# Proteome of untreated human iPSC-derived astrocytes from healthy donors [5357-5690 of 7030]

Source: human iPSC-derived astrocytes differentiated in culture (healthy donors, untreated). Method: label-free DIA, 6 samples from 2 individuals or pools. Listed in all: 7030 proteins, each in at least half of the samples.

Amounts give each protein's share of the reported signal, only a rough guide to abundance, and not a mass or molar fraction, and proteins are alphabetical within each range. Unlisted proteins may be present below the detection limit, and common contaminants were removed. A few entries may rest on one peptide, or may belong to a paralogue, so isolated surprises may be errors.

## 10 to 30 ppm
gene	description
ADARB1	Double-stranded RNA-specific editase 1
AGO1	Protein argonaute-1
AIG1	Androgen-induced gene 1 protein
AKT3	RAC-gamma serine/threonine-protein kinase
ALAS1	5-aminolevulinate synthase, non-specific, mitochondrial
ALG12	Dol-P-Man:Man(7)GlcNAc(2)-PP-Dol alpha-1,6-mannosyltransferase
ALG3	Dol-P-Man:Man(5)GlcNAc(2)-PP-Dol alpha-1,3-mannosyltransferase
AMACR	Alpha-methylacyl-CoA racemase
ANKIB1	Ankyrin repeat and IBR domain-containing protein 1
ANKRD13D	Ankyrin repeat domain-containing protein 13D
ANKRD50	Ankyrin repeat domain-containing protein 50
AP5Z1	AP-5 complex subunit zeta-1
ARAP3	Arf-GAP with Rho-GAP domain, ANK repeat and PH domain-containing protein 3
ARFRP1	ADP-ribosylation factor-related protein 1
ARID4B	AT-rich interactive domain-containing protein 4B
ARIH2	E3 ubiquitin-protein ligase ARIH2
ARPC5L	Actin-related protein 2/3 complex subunit 5-like protein
ATP9B/ATP9A	Probable phospholipid-transporting ATPase IIB
ATPAF1	ATP synthase mitochondrial F1 complex assembly factor 1
BACE1	Beta-secretase 1
BAG1	BAG family molecular chaperone regulator 1
BCHE	Cholinesterase
BET1L	BET1-like protein
BICC1	Protein bicaudal C homolog 1
BIRC2	Baculoviral IAP repeat-containing protein 2
BRAT1	Integrator complex assembly factor BRAT1
BRI3	Membrane protein BRI3
C8orf33	UPF0488 protein C8orf33
CA12	Carbonic anhydrase 12
CARD19	Caspase recruitment domain-containing protein 19
CASP2	Caspase-2
CBR4	3-oxoacyl-[acyl-carrier-protein] reductase
CBS	Cystathionine beta-synthase
CCDC102A	Coiled-coil domain-containing protein 102A
CCDC51	Mitochondrial potassium channel
CCDC92B	Coiled-coil domain-containing 92B
CCNH	Cyclin-H
CCNK	Cyclin-K
CD58	Lymphocyte function-associated antigen 3
CDC42EP3	Cdc42 effector protein 3
CDK1/CDK2/CDK3	Cyclin-dependent kinase 1
CDK13/CDK12	Cyclin-dependent kinase 13
CETN2	Centrin-2
CHAC2	Glutathione-specific gamma-glutamylcyclotransferase 2
CHCHD1	Small ribosomal subunit protein mS37
CIR1	Corepressor interacting with RBPJ 1
CLK3	Dual specificity protein kinase CLK3
CLMP	CXADR-like membrane protein
CNTN6	Contactin-6
COA7	Cytochrome c oxidase assembly factor 7
COL15A1	Collagen alpha-1(XV) chain
COMMD2	COMM domain-containing protein 2
COMMD7	COMM domain-containing protein 7
CPA1	Carboxypeptidase A1
CPM	Carboxypeptidase M
CPVL	Probable serine carboxypeptidase CPVL
CPXM1	Probable carboxypeptidase X1
CRLF3	Cytokine receptor-like factor 3
CTAGE9	cTAGE family member 9
CTCF	Transcriptional repressor CTCF
CTDSPL2	CTD small phosphatase-like protein 2
CUX1	Homeobox protein cut-like 1
CYB561D2	Transmembrane reductase CYB561D2
CYTH2	Cytohesin-2
DCBLD1	Discoidin, CUB and LCCL domain-containing protein 1
DDX28	Probable ATP-dependent RNA helicase DDX28
DDX51	ATP-dependent RNA helicase DDX51
DIP2C	Disco-interacting protein 2 homolog C
DLGAP5	Disks large-associated protein 5
DMAC2	Distal membrane-arm assembly complex protein 2
DMXL1	DmX-like protein 1
DNAJB14	DnaJ homolog subfamily B member 14
DNAJB9	DnaJ homolog subfamily B member 9
DNAJC19	Mitochondrial import inner membrane translocase subunit TIM14
DNMT3A	DNA (cytosine-5)-methyltransferase 3A
DPY19L4	Probable C-mannosyltransferase DPY19L4
DSEL	Dermatan-sulfate epimerase-like protein
DSTYK	Dual serine/threonine and tyrosine protein kinase
DYM	Dymeclin
EBAG9	Receptor-binding cancer antigen expressed on SiSo cells
ENTPD4	Ectonucleoside triphosphate diphosphohydrolase 4
ENTPD6	Ectonucleoside triphosphate diphosphohydrolase 6
EPHA4	Ephrin type-A receptor 4
ERCC5	DNA excision repair protein ERCC-5
EXOC6/EXOC6B	Exocyst complex component 6
F2R	Proteinase-activated receptor 1
FAM136A	Protein FAM136A
FAM171A1	Protein FAM171A1
FASTKD5	FAST kinase domain-containing protein 5, mitochondrial
FBXO3	F-box only protein 3
FBXO30	F-box only protein 30
FBXW5	F-box/WD repeat-containing protein 5
FKRP	Ribitol 5-phosphate transferase FKRP
FZR1	Fizzy-related protein homolog
GAN	Gigaxonin
GAS2L1	GAS2-like protein 1
GEMIN6	Gem-associated protein 6
GET1	Guided entry of tail-anchored proteins factor 1
GFRA1	GDNF family receptor alpha-1
GNA12	Guanine nucleotide-binding protein subunit alpha-12
GNB1L	Guanine nucleotide-binding protein subunit beta-like protein 1
GOLM1	Golgi membrane protein 1
GPN3	GPN-loop GTPase 3
GPR39	G-protein coupled receptor 39
GPSM2/GPSM1	G-protein-signaling modulator 2
GTF2E2	Transcription initiation factor IIE subunit beta
GTF2H4	General transcription factor IIH subunit 4
HDAC3	Histone deacetylase 3
HECTD4	Probable E3 ubiquitin-protein ligase HECTD4
HERC2	E3 ubiquitin-protein ligase HERC2
HHIP	Hedgehog-interacting protein
HSBP1	Heat shock factor-binding protein 1
IFIT2	Interferon-induced protein with tetratricopeptide repeats 2
IFIT3	Interferon-induced protein with tetratricopeptide repeats 3
IFT140	Intraflagellar transport protein 140 homolog
IFT88	Intraflagellar transport protein 88 homolog
INS-IGF2/INS	Insulin, isoform 2
INTS2	Integrator complex subunit 2
INTS6	Integrator complex subunit 6
INTS8	Integrator complex subunit 8
IRAK2	Interleukin-1 receptor-associated kinase-like 2
IRS1	Insulin receptor substrate 1
JAM2	Junctional adhesion molecule B
KIAA0513	Uncharacterized protein KIAA0513
KIAA0930	Uncharacterized protein KIAA0930
KIF7	Kinesin-like protein KIF7
KIFAP3	Kinesin-associated protein 3
KLHDC4	Kelch domain-containing protein 4
KLHL18	Kelch-like protein 18
KLHL5	Kelch-like protein 5
KLHL9	Kelch-like protein 9
KPTN	KICSTOR complex protein kaptin
KYAT1	Kynurenine--oxoglutarate transaminase 1
LDAH	Lipid droplet-associated hydrolase
LEO1	RNA polymerase-associated protein LEO1
LHPP	Phospholysine phosphohistidine inorganic pyrophosphate phosphatase
LIX1L	LIX1-like protein
LMBRD2	G-protein coupled receptor-associated protein LMBRD2
LRATD2	Protein LRATD2
LRP4	Low-density lipoprotein receptor-related protein 4
LRWD1	Leucine-rich repeat and WD repeat-containing protein 1
LSM3	U6 snRNA-associated Sm-like protein LSm3
MAEA	E3 ubiquitin-protein transferase MAEA
MANEA	Glycoprotein endo-alpha-1,2-mannosidase
MAP3K5	Mitogen-activated protein kinase kinase kinase 5
MAP4K3	Mitogen-activated protein kinase kinase kinase kinase 3
MAPK11	Mitogen-activated protein kinase 11
MAPK8/MAPK9	Mitogen-activated protein kinase 8
MAST2	Microtubule-associated serine/threonine-protein kinase 2
MB21D2	Nucleotidyltransferase MB21D2
MDC1	Mediator of DNA damage checkpoint protein 1
MED20	Mediator of RNA polymerase II transcription subunit 20
MED25	Mediator of RNA polymerase II transcription subunit 25
METTL1	tRNA (guanine-N(7)-)-methyltransferase
METTL15	12S rRNA N(4)-cytidine methyltransferase METTL15
METTL5	rRNA N(6)-adenosine-methyltransferase METTL5
MEX3D	RNA-binding protein MEX3D
MFF	Mitochondrial fission factor
MMP23B	Matrix metalloproteinase-23
MOCS2	Molybdopterin synthase catalytic subunit
MON1B	Vacuolar fusion protein MON1 homolog B
MRPL17	Large ribosomal subunit protein bL17m
MRPL51	Large ribosomal subunit protein mL51
MRPS33	Small ribosomal subunit protein mS33
MT-ND3	NADH-ubiquinone oxidoreductase chain 3
MT-ND5	NADH-ubiquinone oxidoreductase chain 5
MTHFR	Methylenetetrahydrofolate reductase (NADPH)
MTMR10	Myotubularin-related protein 10
NCKAP5L	Nck-associated protein 5-like
NCKIPSD	NCK-interacting protein with SH3 domain
NCOA4	Nuclear receptor coactivator 4
NDFIP1	NEDD4 family-interacting protein 1
NECTIN3	Nectin-3
NGDN	Neuroguidin
NOC4L	Nucleolar complex protein 4 homolog
NOL10	Nucleolar protein 10
NPRL3	GATOR1 complex protein NPRL3
NRDE2	Nuclear exosome regulator NRDE2
NUBPL	Iron-sulfur cluster transfer protein NUBPL
NUDT16/NUDT16L1	U8 snoRNA-decapping enzyme
OGFOD1	Prolyl 3-hydroxylase OGFOD1
ORMDL2	ORM1-like protein 2
OSBPL11	Oxysterol-binding protein-related protein 11
OSMR	Oncostatin-M-specific receptor subunit beta
OVCA2	Esterase OVCA2
PAAT	ATPase PAAT
PAG1	Phosphoprotein associated with glycosphingolipid-enriched microdomains 1
PANX1	Pannexin-1
PARP10	Protein mono-ADP-ribosyltransferase PARP10
PAXX	Protein PAXX
PCDH19	Protocadherin-19
PCTP	Phosphatidylcholine transfer protein
PDCD2	Programmed cell death protein 2
PDLIM3	PDZ and LIM domain protein 3
PEAK1	Inactive tyrosine-protein kinase PEAK1
PEX13	Peroxisomal membrane protein PEX13
PEX19	Peroxisomal biogenesis factor 19
PEX6	Peroxisomal ATPase PEX6
PHACTR4	Phosphatase and actin regulator 4
PHF3	PHD finger protein 3
PHLDA1	Pleckstrin homology-like domain family A member 1
PIKFYVE	1-phosphatidylinositol 3-phosphate 5-kinase
PITPNM1	Membrane-associated phosphatidylinositol transfer protein 1
PLK1	Serine/threonine-protein kinase PLK1
PLXND1	Plexin-D1
POLE2	DNA polymerase epsilon subunit 2
POLR2L	DNA-directed RNA polymerases I, II, and III subunit RPABC5
POLR3A	DNA-directed RNA polymerase III subunit RPC1
POLR3F	DNA-directed RNA polymerase III subunit RPC6
PPHLN1	Periphilin-1
PPP1R11	E3 ubiquitin-protein ligase PPP1R11
PPP2R1B	Serine/threonine-protein phosphatase 2A 65 kDa regulatory subunit A beta isoform
PRCC	Proline-rich protein PRCC
PREX1	Phosphatidylinositol 3,4,5-trisphosphate-dependent Rac exchanger 1 protein
PRKAG2	5'-AMP-activated protein kinase subunit gamma-2
PROCR	Endothelial protein C receptor
PRODH	Proline dehydrogenase 1, mitochondrial
PRORP	Mitochondrial ribonuclease P catalytic subunit
PRPF40B	Pre-mRNA-processing factor 40 homolog B
PSMB10	Proteasome subunit beta type-10
PTPRD/PTPRS	Receptor-type tyrosine-protein phosphatase delta
R3HCC1	R3H and coiled-coil domain-containing protein 1
RAB30	Ras-related protein Rab-30
RAB6D/RAB6C	Ras-related protein Rab-6D
RAPGEF1	Rap guanine nucleotide exchange factor 1
RAPGEF6/RAPGEF2	Rap guanine nucleotide exchange factor 6
RCOR1	REST corepressor 1
RECK	Reversion-inducing cysteine-rich protein with Kazal motifs
RMC1	Regulator of MON1-CCZ1 complex
RND3	Rho-related GTP-binding protein RhoE
RNF126	E3 ubiquitin-protein ligase RNF126
RNF146	E3 ubiquitin-protein ligase RNF146
RUNX1	Runt-related transcription factor 1
RUNX2	Runt-related transcription factor 2
SAMD4B	Protein Smaug homolog 2
SAMD9	Sterile alpha motif domain-containing protein 9
SDC3	Syndecan-3
SDHD	Succinate dehydrogenase [ubiquinone] cytochrome b small subunit, mitochondrial
SEMA4C	Semaphorin-4C
SEPHS2	Selenide, water dikinase 2
SETD1A	Histone-lysine N-methyltransferase SETD1A
SHTN1	Shootin-1
SLC12A9	Solute carrier family 12 member 9
SLC15A4	Solute carrier family 15 member 4
SLC25A21	Mitochondrial 2-oxodicarboxylate carrier
SLC26A2	Sulfate transporter
SLC27A3	Long-chain fatty acid transport protein 3
SLC2A6	Solute carrier family 2, facilitated glucose transporter member 6
SLC37A4	Glucose-6-phosphate exchanger SLC37A4
SLC38A9	Neutral amino acid transporter 9
SLC9A6	Sodium/hydrogen exchanger 6
SLU7	Pre-mRNA-splicing factor SLU7
SMARCD1	SWI/SNF-related matrix-associated actin-dependent regulator of chromatin subfamily D member 1
SMARCD3	SWI/SNF-related matrix-associated actin-dependent regulator of chromatin subfamily D member 3
SMC6	Structural maintenance of chromosomes protein 6
SMG7	Nonsense-mediated mRNA decay factor SMG7
SNX7	Sorting nexin-7
SPPL2B	Signal peptide peptidase-like 2B
SPTY2D1	Protein SPT2 homolog
STARD10	START domain-containing protein 10
STX1B	Syntaxin-1B
SULF1	Extracellular sulfatase Sulf-1
SUZ12	Polycomb protein SUZ12
SYDE1	Rho GTPase-activating protein SYDE1
SYN3	Synapsin-3
SYNJ1	Synaptojanin-1
TAF6L	TAF6-like RNA polymerase II p300/CBP-associated factor-associated factor 65 kDa subunit 6L
TANGO6	Transport and Golgi organization protein 6 homolog
TAPBPL	Tapasin-related protein
TBC1D7	TBC1 domain family member 7
TCF12	Transcription factor 12
TCIRG1/ATP6V0A1/ATP6V0A2	V-type proton ATPase 116 kDa subunit a 3
TDP2	Tyrosyl-DNA phosphodiesterase 2
TEAD3	Transcriptional enhancer factor TEF-5
TEFM	Transcription elongation factor, mitochondrial
TERF2	Telomeric repeat-binding factor 2
TGFBR1	TGF-beta receptor type-1
TIAM1	Rho guanine nucleotide exchange factor TIAM1
TIMM22	Mitochondrial import inner membrane translocase subunit Tim22
TMA16	Translation machinery-associated protein 16
TMEM209	Transmembrane protein 209
TMEM260	Protein O-mannosyl-transferase TMEM260
TMEM35A	Novel acetylcholine receptor chaperone
TMUB1	Transmembrane and ubiquitin-like domain-containing protein 1
TNFRSF10D	Tumor necrosis factor receptor superfamily member 10D
TNFRSF1A	Tumor necrosis factor receptor superfamily member 1A
TNIP1	TNFAIP3-interacting protein 1
TOR3A	Torsin-3A
TRABD	TraB domain-containing protein
TRAFD1	TRAF-type zinc finger domain-containing protein 1
TRIM11	E3 ubiquitin-protein ligase TRIM11
TRMT11	tRNA (guanine(10)-N(2))-methyltransferase TRMT11
TTC38	Tetratricopeptide repeat protein 38
TTC7B	Tetratricopeptide repeat protein 7B
TYMS	Thymidylate synthase
TYW5	tRNA wybutosine-synthesizing protein 5
UBA7	Ubiquitin-like modifier-activating enzyme 7
UBE2G2	Ubiquitin-conjugating enzyme E2 G2
UBL4A	Ubiquitin-like protein 4A
UBR3	E3 ubiquitin-protein ligase UBR3
USP19	Ubiquitin carboxyl-terminal hydrolase 19
USP22	Ubiquitin carboxyl-terminal hydrolase 22
WASHC3	WASH complex subunit 3
WDFY2	WD repeat and FYVE domain-containing protein 2
WDR41	WD repeat-containing protein 41
WDR45B	WD repeat domain phosphoinositide-interacting protein 3
WDR75	WD repeat-containing protein 75
XPR1	Solute carrier family 53 member 1
ZFTRAF1	Zinc finger TRAF-type-containing protein 1
ZGPAT	Zinc finger CCCH-type with G patch domain-containing protein
ZMAT2	Zinc finger matrin-type protein 2
ZMIZ2	Zinc finger MIZ domain-containing protein 2
ZNF148	Zinc finger protein 148
ZNF280C	Zinc finger protein 280C

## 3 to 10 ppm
symbol	protein name
ATXN7L3B	Ataxin-7-like protein 3B
CCDC8	Coiled-coil domain-containing protein 8
CERS5	Ceramide synthase 5
CLDN1	Claudin-1
CUSTOS	Protein CUSTOS
CYTH3/CYTH2	Cytohesin-3
DTNA	Dystrobrevin alpha
FAT4	Protocadherin Fat 4
HLA-F	HLA class I histocompatibility antigen, alpha chain F
MRPL49	Large ribosomal subunit protein mL49
NKTR	NK-tumor recognition protein
PBK	Lymphokine-activated killer T-cell-originated protein kinase
RNF170	E3 ubiquitin-protein ligase RNF170
SEPTIN5	Septin-5
SIN3B	Paired amphipathic helix protein Sin3b
SLC35A1	CMP-sialic acid transporter
STXBP2	Syntaxin-binding protein 2
THEM6	Protein THEM6
TP53I11	Tumor protein p53-inducible protein 11
URB1	Nucleolar pre-ribosomal-associated protein 1